== Homo sapiens TKTL1, Transketolase-like protein 1 ==

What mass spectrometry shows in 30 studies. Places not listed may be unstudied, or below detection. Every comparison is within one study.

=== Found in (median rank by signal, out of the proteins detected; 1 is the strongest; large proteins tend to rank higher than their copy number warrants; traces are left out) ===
- testis: rank 61 of 3900 (2 studies, 8 to 110)
- sperm: rank 1100 of 3300 (8 studies, middle half 750 to 1400)
- ovarian carcinoma: rank 1700 of 4400 (1 study)
- lung tumor: rank 2700 of 6800 (2 studies, 2000 to 3500)
- SW480 cells: rank 3400 of 7500 (2 studies, 2900 to 3800)
- colorectal tumor: rank 2500 of 4000 (1 study)
- AML blasts: rank 3500 of 5000 (1 study)
- Jurkat cells: rank 4100 of 6500 (1 study)
- LP-1 cells: rank 4900 of 8100 (1 study)
- ovarian tumor: rank 5200 of 8900 (1 study)
- OPM-2 cells: rank 5200 of 8100 (1 study)

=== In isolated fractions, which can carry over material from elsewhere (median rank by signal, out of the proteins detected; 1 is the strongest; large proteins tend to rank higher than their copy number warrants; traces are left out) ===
- THP-1 macrophages, culture medium: rank 99 of 1200 (1 study)
- THP-1 cells, culture medium: rank 130 of 2000 (1 study)
- OMM2.5 cells, extracellular vesicles: rank 180 of 1600 (1 study)
- naive pluripotent stem cells, chromatin: rank 1100 of 5600 (1 study)

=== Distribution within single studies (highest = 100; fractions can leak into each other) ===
- THP-1 cells 100, ME-1 cells 1, PL-21 cells 1, Mono-Mac-6 cells 1, down to MM6 cells 1

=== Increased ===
- venetoclax-azacitidine resistant subline vs parental, in human HL-60 acute myeloid leukemia cells: 17x (n=4)
- 500 nM decitabine vs untreated, in human SKOV3-IP1 ovarian cancer cells: 1900x (n=3)
- PMA-differentiated M0 macrophages vs undifferentiated THP-1 monocytes, in PMA-differentiated human THP-1 macrophages vs human THP-1 cells: 1.6x (n=3)

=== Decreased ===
- lymphocyte-rich hepatocellular carcinoma vs adjacent normal tissue, in formalin-fixed paraffin-embedded liver tissue from patients with hepatocellular carcinoma: 3.2x (n=13)
- Sertoli cell only syndrome vs obstructive azoospermia with normal spermatogenesis, in formalin-fixed paraffin-embedded testis biopsies from men with azoospermia: 4.5x (n=9)
- Sertoli cell only syndrome vs hypospermatogenesis, in formalin-fixed paraffin-embedded testis biopsies from men with azoospermia: 2.7x (n=9)

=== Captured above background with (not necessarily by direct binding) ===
- Flag-Tet2CD pull-down vs empty vector pull-down, in anti-FLAG pull-downs from human SW480 colon cancer cells: quantified only in SW480 Tet2CD (n=3, technical repeats)